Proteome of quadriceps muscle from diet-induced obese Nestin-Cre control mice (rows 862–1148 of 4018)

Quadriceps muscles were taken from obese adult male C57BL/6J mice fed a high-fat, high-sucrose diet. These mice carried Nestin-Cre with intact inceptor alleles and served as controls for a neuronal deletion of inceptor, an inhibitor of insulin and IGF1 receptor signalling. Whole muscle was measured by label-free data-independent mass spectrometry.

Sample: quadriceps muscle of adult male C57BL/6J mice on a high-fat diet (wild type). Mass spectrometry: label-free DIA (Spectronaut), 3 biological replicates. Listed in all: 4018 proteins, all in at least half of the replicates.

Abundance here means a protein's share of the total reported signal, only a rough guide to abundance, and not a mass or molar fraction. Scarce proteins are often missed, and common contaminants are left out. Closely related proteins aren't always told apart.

Pals2 (Protein PALS2) [Q9JLB0]: 30 ppm; Sdf2 (Stromal cell-derived factor 2) [Q9DCT5]: 30 ppm; Napg (Gamma-soluble NSF attachment protein) [Q9CWZ7]: 30 ppm; Map1a (Microtubule-associated protein 1A) [Q9QYR6]: 30 ppm; Rps11 (Small ribosomal subunit protein uS17) [P62281]: 30 ppm; Ppp1r3a (Protein phosphatase 1 regulatory subunit 3A) [Q99MR9]: 30 ppm; Gsto1 (Glutathione S-transferase omega-1) [O09131]: 30 ppm; Ptpn11 (Tyrosine-protein phosphatase non-receptor type 11) [P35235]: 30 ppm; Ppp2cb/Ppp2ca (Serine/threonine-protein phosphatase 2A catalytic subunit beta isoform) [P62715]: 30 ppm; Utrn (Utrophin) [E9Q6R7]: 30 ppm; Sypl1 (Synaptophysin-like protein 1) [O09117]: 30 ppm; Lamc1 (Isoform of P02468, Laminin subunit gamma-1) [F8VQJ3]: 30 ppm; Acox3 (Peroxisomal acyl-coenzyme A oxidase 3) [Q9EPL9]: 29 ppm; Nudt9 (ADP-ribose pyrophosphatase, mitochondrial) [Q8BVU5]: 29 ppm; Sh3glb1 (Endophilin-B1) [Q9JK48]: 29 ppm; Lama2 (Laminin subunit alpha-2) [Q60675]: 29 ppm; Atp1a1 (Sodium/potassium-transporting ATPase subunit alpha-1) [Q8VDN2]: 29 ppm; Mrpl15 (Large ribosomal subunit protein uL15m) [Q9CPR5]: 29 ppm; Fis1 (Mitochondrial fission 1 protein) [Q9CQ92]: 29 ppm; Slc25a20 (Mitochondrial carnitine/acylcarnitine carrier protein) [Q9Z2Z6]: 29 ppm; Lamb1 (Laminin subunit beta-1) [P02469]: 29 ppm; Dcun1d1 (DCN1-like protein 1) [Q9QZ73]: 29 ppm; Acsl6 (Isoform of Q91WC3, Long chain acyl-CoA synthetase 6 isoform 3) [Q5ICG5]: 29 ppm; Ddx25 (ATP-dependent RNA helicase DDX25) [Q9QY15]: 29 ppm; Farsa (Phenylalanine--tRNA ligase alpha subunit) [Q8C0C7]: 29 ppm; Carns1 (Carnosine synthase 1) [Q6ZPS2]: 29 ppm; Mmab (Corrinoid adenosyltransferase MMAB) [Q9D273]: 29 ppm; Jsrp1 (Junctional sarcoplasmic reticulum protein 1) [Q3MI48]: 29 ppm.
Hnrnpk (Heterogeneous nuclear ribonucleoprotein K) [P61979]: 29 ppm; Blvrb (Flavin reductase (NADPH)) [Q923D2]: 29 ppm; Coro1b (Coronin-1B) [Q9WUM3]: 29 ppm; Selenoi (Ethanolaminephosphotransferase 1) [Q80TA1]: 29 ppm; Rap1a (Ras-related protein Rap-1A) [P62835]: 29 ppm; Blmh (Bleomycin hydrolase) [Q8R016]: 29 ppm; Jagn1 (Protein jagunal homolog 1) [Q5XKN4]: 29 ppm; Dbt (Lipoamide acyltransferase component of branched-chain alpha-keto acid dehydrogenase complex, mitochondrial) [P53395]: 29 ppm; Tagln (Transgelin) [P37804]: 29 ppm; Pabpc4 (Isoform of Q6PHQ9, Polyadenylate-binding protein) [A3KFU5]: 28 ppm; Sorbs1 (Isoform of Q62417, Sorbin and SH3 domain-containing protein 1) [A0A668KL65]: 28 ppm; Cavin4 (Caveolae-associated protein 4) [A2AMM0]: 28 ppm; Sugt1 (Protein SGT1 homolog) [Q9CX34]: 28 ppm; Mettl7a1 (Isoform of Q8C6B0, Methyltransf_11 domain-containing protein) [Q8C6B0]: 28 ppm; Taco1 (Translational activator of cytochrome c oxidase 1) [Q8K0Z7]: 28 ppm; Macrod1 (ADP-ribose glycohydrolase MACROD1) [Q922B1]: 28 ppm; Txlnb (Beta-taxilin) [Q8VBT1]: 28 ppm; Psma7 (Proteasome subunit alpha type-7) [Q9Z2U0]: 28 ppm; Ddx39b (Spliceosome RNA helicase Ddx39b) [Q9Z1N5]: 28 ppm; Psmc3 (26S proteasome regulatory subunit 6A) [O88685]: 28 ppm; Cnbp (CCHC-type zinc finger nucleic acid binding protein) [P53996]: 28 ppm; Ank2 (Ankyrin-2) [Q8C8R3]: 28 ppm; Abcd3 (ATP-binding cassette sub-family D member 3) [P55096]: 28 ppm; Lclat1 (Lysocardiolipin acyltransferase 1) [Q3UN02]: 28 ppm; Pgd (6-phosphogluconate dehydrogenase, decarboxylating) [Q9DCD0]: 28 ppm; Abhd11 (sn-1-specific diacylglycerol lipase ABHD11) [Q8K4F5]: 28 ppm; Pdhx (Pyruvate dehydrogenase protein X component, mitochondrial) [Q8BKZ9]: 28 ppm; Myo1c (Unconventional myosin-Ic) [Q9WTI7]: 28 ppm.
Me3 (NADP-dependent malic enzyme, mitochondrial) [Q8BMF3]: 28 ppm; Mlec (Malectin) [Q6ZQI3]: 27 ppm; Ap2s1 (AP-2 complex subunit sigma) [P62743]: 27 ppm; Bckdk (Branched-chain alpha-ketoacid dehydrogenase kinase) [O55028]: 27 ppm; Sod3 (Extracellular superoxide dismutase [Cu-Zn]) [O09164]: 27 ppm; Phc2 (Polyhomeotic-like protein 2) [Q9QWH1]: 27 ppm; Lypla2 (Acyl-protein thioesterase 2) [Q9WTL7]: 27 ppm; Uggt1 (UDP-glucose:glycoprotein glucosyltransferase 1) [Q6P5E4]: 27 ppm; Npl (N-acetylneuraminate lyase) [Q9DCJ9]: 27 ppm; Cbr2 (Carbonyl reductase [NADPH] 2) [P08074]: 27 ppm; Abhd16a (Phosphatidylserine lipase ABHD16A) [Q9Z1Q2]: 27 ppm; Tpp1 (Tripeptidyl-peptidase 1) [O89023]: 27 ppm; H2az1/H2az2 (Histone H2A.Z) [P0C0S6]: 27 ppm; Zbtb16 (Zinc finger and BTB domain-containing 16) [Q3UQ17]: 27 ppm; Kpna3 (Importin subunit alpha-4) [O35344]: 27 ppm; Cp (Ceruloplasmin) [Q61147]: 27 ppm; Tars1 (Threonine--tRNA ligase 1, cytoplasmic) [Q9D0R2]: 27 ppm; Psmd4 (26S proteasome non-ATPase regulatory subunit 4) [O35226]: 27 ppm; Cct6a (T-complex protein 1 subunit zeta) [P80317]: 27 ppm; Gspt2 (Eukaryotic peptide chain release factor GTP-binding subunit ERF3B) [Q149F3]: 27 ppm; Kyat3 (Kynurenine--oxoglutarate transaminase 3) [Q71RI9]: 27 ppm; Ppp1r7 (Protein phosphatase 1 regulatory subunit 7) [Q3UM45]: 27 ppm; Rbp4 (Retinol-binding protein 4) [Q00724]: 27 ppm; Iba57 (Iron-sulfur cluster assembly factor IBA57, mitochondrial) [Q8CAK1]: 27 ppm; Tgfbi (Transforming growth factor-beta-induced protein ig-h3) [P82198]: 27 ppm; Ralgapb (Ral GTPase-activating protein subunit beta) [Q8BQZ4]: 27 ppm; Rragd (Ras-related GTP-binding protein D) [Q7TT45]: 27 ppm; Sec23a (Protein transport protein Sec23A) [Q01405]: 26 ppm.
Ndufaf4 (NADH dehydrogenase [ubiquinone] 1 alpha subcomplex assembly factor 4) [Q9D1H6]: 26 ppm; Psmd8 (26S proteasome non-ATPase regulatory subunit 8) [Q9CX56]: 26 ppm; Rad23a (UV excision repair protein RAD23 homolog A) [P54726]: 26 ppm; Dhrs7c (Dehydrogenase/reductase SDR family member 7C) [Q8CHS7]: 26 ppm; Entpd1 (Ectonucleoside triphosphate diphosphohydrolase 1) [P55772]: 26 ppm; Acss1 (Acetyl-coenzyme A synthetase 2-like, mitochondrial) [Q99NB1]: 26 ppm; Rab11b (Ras-related protein Rab-11B) [P46638]: 26 ppm; Acaca (Acetyl-CoA carboxylase 1) [Q5SWU9]: 26 ppm; Itpa (Inosine triphosphate pyrophosphatase) [Q9D892]: 26 ppm; Fsd2 (Fibronectin type III and SPRY domain-containing protein 2) [Q8BZ52]: 26 ppm; Rps12 (Small ribosomal subunit protein eS12) [P63323]: 26 ppm; Fn1 (Fibronectin) [P11276]: 26 ppm; Ube2g1 (Ubiquitin-conjugating enzyme E2 G1) [P62254]: 26 ppm; Eif4g1 (Isoform of Q6NZJ6, Eukaryotic translation initiation factor 4 gamma 1) [E9PVC5]: 26 ppm; Mrpl28 (Large ribosomal subunit protein bL28m) [Q9D1B9]: 26 ppm; Cbfb (Core-binding factor subunit beta) [Q08024]: 26 ppm; Synpo (Synaptopodin) [Q8CC35]: 26 ppm; Sgcd (Delta-sarcoglycan) [P82347]: 26 ppm; Sri (Sorcin) [Q6P069]: 26 ppm; Tmbim6 (Bax inhibitor 1) [Q9D2C7]: 26 ppm; Psmd9 (26S proteasome non-ATPase regulatory subunit 9) [Q9CR00]: 26 ppm; Tmem109 (Voltage-gated monoatomic cation channel TMEM109) [Q3UBX0]: 26 ppm; Slc37a4 (MFS domain-containing protein) [A0A1L1SUI3]: 26 ppm; Lemd2 (LEM domain-containing protein 2) [Q6DVA0]: 25 ppm; Psmd3 (26S proteasome non-ATPase regulatory subunit 3) [P14685]: 25 ppm; Obscn (Obscurin) [A2AAJ9]: 25 ppm; Elob (Elongin-B) [P62869]: 25 ppm; Gstm4 (Glutathione S-transferase Mu 4) [Q8R5I6]: 25 ppm.
Usp14 (Ubiquitin carboxyl-terminal hydrolase 14) [Q9JMA1]: 25 ppm; Atad1 (Outer mitochondrial transmembrane helix translocase) [Q9D5T0]: 25 ppm; Set (Protein SET) [Q9EQU5]: 25 ppm; Atad3a (ATPase family AAA domain-containing protein 3A) [Q925I1]: 25 ppm; Aimp1 (Aminoacyl tRNA synthase complex-interacting multifunctional protein 1) [P31230]: 25 ppm; Ndufaf1 (Complex I intermediate-associated protein 30, mitochondrial) [Q9CWX2]: 25 ppm; Scp2 (Sterol carrier protein 2) [P32020]: 25 ppm; Serpinc1 (Antithrombin-III) [P32261]: 25 ppm; Xpo1 (Exportin-1) [Q6P5F9]: 25 ppm; Rpl4 (Large ribosomal subunit protein uL4) [Q9D8E6]: 25 ppm; Oxa1l (Mitochondrial inner membrane protein OXA1L) [Q8BGA9]: 25 ppm; Itga6 (Integrin alpha-6) [Q61739]: 25 ppm; Ccdc25 (Coiled-coil domain-containing protein 25) [Q78PG9]: 25 ppm; Erap1 (Endoplasmic reticulum aminopeptidase 1) [Q9EQH2]: 25 ppm; Yars (Isoform of Q91WQ3, Tyrosine--tRNA ligase) [A2A7S7]: 25 ppm; Mvp (Major vault protein) [Q9EQK5]: 25 ppm; Tbrg4 (FAST kinase domain-containing protein 4) [Q91YM4]: 24 ppm; Osbp (Oxysterol-binding protein 1) [Q3B7Z2]: 24 ppm; Mecr (Enoyl-[acyl-carrier-protein] reductase, mitochondrial) [Q9DCS3]: 24 ppm; Tns1 (Isoform of E9Q0S6, Tensin 1) [A0A087WQM0]: 24 ppm; Eif3a (Eukaryotic translation initiation factor 3 subunit A) [P23116]: 24 ppm; Sc5d (Lathosterol oxidase) [O88822]: 24 ppm; Sec63 (Translocation protein SEC63 homolog) [Q8VHE0]: 24 ppm; Csnk1d (Casein kinase I isoform delta) [Q9DC28]: 24 ppm; Septin2 (Septin-2) [P42208]: 24 ppm; Pdcd5 (Programmed cell death protein 5) [P56812]: 24 ppm; Rfk (Riboflavin kinase) [Q8CFV9]: 24 ppm; Acad12 (Acyl-Coenzyme A dehydrogenase family, member 12) [D3Z7X0]: 24 ppm.
Tmem177 (Transmembrane protein 177) [Q8BPE4]: 24 ppm; Cpox (Oxygen-dependent coproporphyrinogen-III oxidase, mitochondrial) [P36552]: 24 ppm; Rpl37a (Large ribosomal subunit protein eL43) [P61514]: 24 ppm; Tnxb (Tenascin XB) [A0A5F8MPH8]: 24 ppm; Pcyox1 (Prenylcysteine oxidase 1) [Q9CQF9]: 24 ppm; Ogt (UDP-N-acetylglucosamine--peptide N-acetylglucosaminyltransferase 110 kDa subunit) [Q8CGY8]: 24 ppm; Prph (Peripherin) [P15331]: 24 ppm; Enpp4 (Bis(5'-adenosyl)-triphosphatase enpp4) [Q8BTJ4]: 24 ppm; Zyg11b (Protein zyg-11 homolog B) [Q3UFS0]: 24 ppm; Rpl35a (Large ribosomal subunit protein eL33) [O55142]: 24 ppm; Msi2 (RNA-binding protein Musashi homolog 2) [Q920Q6]: 24 ppm; Nudt16 (U8 snoRNA-decapping enzyme) [Q6P3D0]: 24 ppm; Rps3a (Small ribosomal subunit protein eS1) [P97351]: 24 ppm; Ap2m1 (AP-2 complex subunit mu) [P84091]: 24 ppm; Ppp1r12b (Isoform of Q8BG95, Protein phosphatase 1 regulatory subunit) [A6H644]: 24 ppm; Rpn2 (Dolichyl-diphosphooligosaccharide--protein glycosyltransferase subunit 2) [Q9DBG6]: 24 ppm; Ppp1cc (Serine/threonine-protein phosphatase PP1-gamma catalytic subunit) [P63087]: 24 ppm; Snd1 (Staphylococcal nuclease domain-containing protein 1) [Q78PY7]: 24 ppm; Lamtor1 (Ragulator complex protein LAMTOR1) [Q9CQ22]: 24 ppm; Sorbs3 (Vinexin) [Q9R1Z8]: 24 ppm; Col4a2 (Collagen alpha-2(IV) chain) [P08122]: 24 ppm; Slc39a10 (Zinc transporter ZIP10) [Q6P5F6]: 24 ppm, seen in 2 of 3; Hnrnph1 (Heterogeneous nuclear ribonucleoprotein H) [O35737]: 24 ppm; Eif2s1 (Eukaryotic translation initiation factor 2 subunit 1) [Q6ZWX6]: 24 ppm; Kif1b (Kinesin-like protein KIF1B) [Q60575]: 24 ppm; Sumo3 (Small ubiquitin-related modifier 3) [Q9Z172]: 24 ppm; Txndc5 (Thioredoxin domain-containing protein 5) [Q91W90]: 23 ppm; Ncl (Nucleolin) [P09405]: 23 ppm.
Sbk2 (Serine/threonine-protein kinase SBK2) [P0C5K1]: 23 ppm; Copg1 (Coatomer subunit gamma-1) [Q9QZE5]: 23 ppm; Rps6ka3 (Ribosomal protein S6 kinase alpha-3) [P18654]: 23 ppm; Pigs (GPI-anchor transamidase component PIGS) [Q6PD26]: 23 ppm; Rps8 (Small ribosomal subunit protein eS8) [P62242]: 23 ppm; Tln2 (Isoform of Q71LX4, Talin-2) [A0A1L1SQ51]: 23 ppm; Sorbs2 (Sorbin and SH3 domain-containing protein 2) [Q3UTJ2]: 23 ppm; Psph (Phosphoserine phosphatase) [Q99LS3]: 23 ppm; Fermt2 (Fermitin family homolog 2) [Q8CIB5]: 23 ppm; Iars1 (Isoleucine--tRNA ligase, cytoplasmic) [Q8BU30]: 23 ppm; Zdhhc17 (Palmitoyltransferase ZDHHC17) [Q80TN5]: 23 ppm; Amy1 (Alpha-amylase 1) [P00687]: 23 ppm; Spryd4 (SPRY domain-containing protein 4) [Q91WK1]: 23 ppm; Rpl13 (Large ribosomal subunit protein eL13) [P47963]: 23 ppm; Acsl5 (Long-chain-fatty-acid--CoA ligase 5) [Q8JZR0]: 23 ppm; Lrrc39 (Leucine-rich repeat-containing protein 39) [Q8BGI7]: 23 ppm; Rps17 (Small ribosomal subunit protein eS17) [P63276]: 23 ppm; Rpl29 (Large ribosomal subunit protein eL29) [P47915]: 23 ppm; Phospho1 (Phosphoethanolamine/phosphocholine phosphatase) [Q8R2H9]: 23 ppm; Nol3 (Nucleolar protein 3) [Q9D1X0]: 23 ppm; Timm10b (Mitochondrial import inner membrane translocase subunit Tim10 B) [Q9WV96]: 23 ppm; Kyat1 (Kynurenine--oxoglutarate transaminase 1) [Q8BTY1]: 23 ppm; Psmd5 (26S proteasome non-ATPase regulatory subunit 5) [Q8BJY1]: 23 ppm; Adcy1 (Adenylate cyclase type 1) [O88444]: 23 ppm; Cars2 (Probable cysteine--tRNA ligase, mitochondrial) [Q8BYM8]: 22 ppm; Ube2m (NEDD8-conjugating enzyme Ubc12) [P61082]: 22 ppm; Pin4 (Peptidyl-prolyl cis-trans isomerase NIMA-interacting 4) [Q9CWW6]: 22 ppm; Psmd11 (26S proteasome non-ATPase regulatory subunit 11) [Q8BG32]: 22 ppm.
Sephs1 (Selenide, water dikinase 1) [Q8BH69]: 22 ppm; Ighg2b (Isoform of P01867, Immunoglobulin heavy constant gamma 2B) [A0A075B5P3]: 22 ppm; Lnpep (Leucyl-cystinyl aminopeptidase) [Q8C129]: 22 ppm; RTRAF (RNA transcription, translation and transport factor protein) [Q9CQE8]: 22 ppm; Rpl5 (Large ribosomal subunit protein uL18) [P47962]: 22 ppm; Tbc1d17 (TBC1 domain family member 17) [Q8BYH7]: 22 ppm; Actr1a (Alpha-centractin) [P61164]: 22 ppm; Adprh (ADP-ribosylhydrolase ARH1) [P54923]: 22 ppm; Pm20d1 (N-fatty-acyl-amino acid synthase/hydrolase PM20D1) [Q8C165]: 22 ppm; Alcam (Isoform of Q61490, Activated leukocyte cell adhesion molecule) [E9Q3Q6]: 22 ppm, seen in 2 of 3; Rpl30 (Large ribosomal subunit protein eL30) [P62889]: 22 ppm; Psmc5 (26S proteasome regulatory subunit 8) [P62196]: 22 ppm; Ighg2c (Isoform of F6TQW2, Immunoglobulin heavy constant gamma 2C) [A0A0A6YY53]: 22 ppm; Nexn (Isoform of Q7TPW1, Ig-like domain-containing protein) [A0A0G2JGI1]: 22 ppm; Mpv17 (Mitochondrial inner membrane protein Mpv17) [P19258]: 22 ppm; Tagln2 (Transgelin-2) [Q9WVA4]: 22 ppm; Cspg4 (Chondroitin sulfate proteoglycan 4) [Q8VHY0]: 22 ppm; Eno2 (Gamma-enolase) [P17183]: 22 ppm; Ptgr3 (Prostaglandin reductase-3) [Q8BGC4]: 22 ppm; Arhgap10 (Rho GTPase-activating protein 10) [Q6Y5D8]: 22 ppm; Coq7 (NADPH-dependent 3-demethoxyubiquinone 3-hydroxylase, mitochondrial) [P97478]: 22 ppm; H1-0 (Histone H1.0) [P10922]: 22 ppm; H6pd (GDH/6PGL endoplasmic bifunctional protein) [Q8CFX1]: 21 ppm; Anxa4 (Annexin A4) [P97429]: 21 ppm; Farsb (Phenylalanine--tRNA ligase beta subunit) [Q9WUA2]: 21 ppm; Hspa12b (Heat shock 70 kDa protein 12B) [Q9CZJ2]: 21 ppm; Ubr4 (E3 ubiquitin-protein ligase UBR4) [A2AN08]: 21 ppm; Myh3 (Myosin-3) [P13541]: 21 ppm.
Suclg2 (Succinate--CoA ligase [GDP-forming] subunit beta, mitochondrial) [Q9Z2I8]: 21 ppm; Rnpep (Aminopeptidase B) [Q8VCT3]: 21 ppm; Homer1 (Homer protein homolog 1) [Q9Z2Y3]: 21 ppm; Camk2d (Calcium/calmodulin-dependent protein kinase type II subunit delta) [Q6PHZ2]: 21 ppm; Itih3 (Inter-alpha-trypsin inhibitor heavy chain H3) [Q61704]: 21 ppm; Slc6a12 (Isoform of P31651, Transporter) [Q8VCS9]: 21 ppm; Mff (Mitochondrial fission factor) [Q6PCP5]: 21 ppm; Hint2 (Adenosine 5'-monophosphoramidase HINT2) [Q9D0S9]: 21 ppm; Hnrnpa1 (Heterogeneous nuclear ribonucleoprotein A1) [P49312]: 21 ppm; Cmpk1 (UMP-CMP kinase) [Q9DBP5]: 21 ppm; MGI:1919494 (Protein C19orf12 homolog) [Q8WUR0]: 21 ppm; Septin11 (Septin-11) [Q8C1B7]: 21 ppm; Fbxo40 (F-box only protein 40) [P62932]: 21 ppm; Strn3 (Striatin-3) [Q9ERG2]: 21 ppm; Ndufaf3 (NADH dehydrogenase [ubiquinone] 1 alpha subcomplex assembly factor 3) [Q9JKL4]: 21 ppm; Uba5 (Ubiquitin-like modifier-activating enzyme 5) [Q8VE47]: 21 ppm; Mcee (Methylmalonyl-CoA epimerase, mitochondrial) [Q9D1I5]: 21 ppm; Sptb (Isoform of P15508, Spectrin beta chain) [Q3UGX2]: 21 ppm; Acp1 (Low molecular weight phosphotyrosine protein phosphatase) [Q9D358]: 21 ppm; Hsd17b13 (17-beta-hydroxysteroid dehydrogenase 13) [Q8VCR2]: 21 ppm; Cat (Catalase) [P24270]: 21 ppm; Eif3f (Eukaryotic translation initiation factor 3 subunit F) [Q9DCH4]: 21 ppm; Cnnm2 (Metal transporter CNNM2) [Q3TWN3]: 20 ppm, seen in 2 of 3; Kpnb1 (Importin subunit beta-1) [P70168]: 20 ppm; Vapb (Vesicle-associated membrane protein-associated protein B) [Q9QY76]: 20 ppm; Strap (Serine-threonine kinase receptor-associated protein) [Q9Z1Z2]: 20 ppm; Acad9 (Complex I assembly factor ACAD9, mitochondrial) [Q8JZN5]: 20 ppm; Serpinh1 (Serpin H1) [P19324]: 20 ppm.
Mipep (Mitochondrial intermediate peptidase) [A6H611]: 20 ppm; Grb2 (Growth factor receptor-bound protein 2) [Q60631]: 20 ppm; Oxsr1 (Serine/threonine-protein kinase OSR1) [Q6P9R2]: 20 ppm; Timm9 (Mitochondrial import inner membrane translocase subunit Tim9) [Q9WV98]: 20 ppm; Lrpprc (Leucine-rich PPR motif-containing protein, mitochondrial) [Q6PB66]: 20 ppm; Hmgn2 (Non-histone chromosomal protein HMG-17) [P09602]: 20 ppm; Ecsit (Isoform of Q9QZH6, Evolutionarily conserved signaling intermediate in Toll pathway, mitochondrial) [A0A0R4J174]: 20 ppm; Eif4h (Eukaryotic translation initiation factor 4H) [Q9WUK2]: 20 ppm; Lama4 (Laminin subunit alpha-4) [P97927]: 20 ppm; Kras (GTPase KRas) [P32883]: 20 ppm; Lmo7 (LIM domain only 7) [E9PYF4]: 20 ppm; Slc4a1 (Band 3 anion transport protein) [P04919]: 20 ppm; Txndc12 (Thioredoxin domain-containing protein 12) [Q9CQU0]: 20 ppm; Ppp2r5a (Serine/threonine-protein phosphatase 2A 56 kDa regulatory subunit alpha isoform) [Q6PD03]: 20 ppm; Ntmt1 (N-terminal Xaa-Pro-Lys N-methyltransferase 1) [Q8R2U4]: 20 ppm; Sirt5 (NAD-dependent protein deacylase sirtuin-5, mitochondrial) [Q8K2C6]: 20 ppm; Dcaf6 (DDB1- and CUL4-associated factor 6) [Q9DC22]: 20 ppm; Rcc1 (Regulator of chromosome condensation) [Q8VE37]: 20 ppm; F2 (Prothrombin) [P19221]: 20 ppm; Ephx1 (Epoxide hydrolase 1) [Q9D379]: 20 ppm; Arpc1a (Actin-related protein 2/3 complex subunit 1A) [Q9R0Q6]: 20 ppm; Eif3b (Eukaryotic translation initiation factor 3 subunit B) [Q8JZQ9]: 20 ppm; Lims1 (LIM and senescent cell antigen-like-containing domain protein 1) [Q99JW4]: 20 ppm; Nsf (Vesicle-fusing ATPase) [P46460]: 20 ppm; Cd93 (Complement component C1q receptor) [O89103]: 20 ppm; Mri1 (Methylthioribose-1-phosphate isomerase) [Q9CQT1]: 20 ppm; Gpc1 (Glypican-1) [Q9QZF2]: 20 ppm; Otud4 (OTU domain-containing protein 4) [B2RRE7]: 20 ppm.
Lcmt1 (Isoform of A0A0U1RNF2, Leucine carboxyl methyltransferase 1) [A2RTH5]: 20 ppm; Angptl7 (Angiopoietin-related protein 7) [Q8R1Q3]: 20 ppm; Gsr (Glutathione reductase, mitochondrial) [P47791]: 20 ppm; Vwa5a (von Willebrand factor A domain-containing protein 5A) [Q99KC8]: 20 ppm; Tbcb (Tubulin-folding cofactor B) [Q9D1E6]: 19 ppm; Sec22b (Vesicle-trafficking protein SEC22b) [O08547]: 19 ppm; Smyd2 (N-lysine methyltransferase SMYD2) [Q8R5A0]: 19 ppm.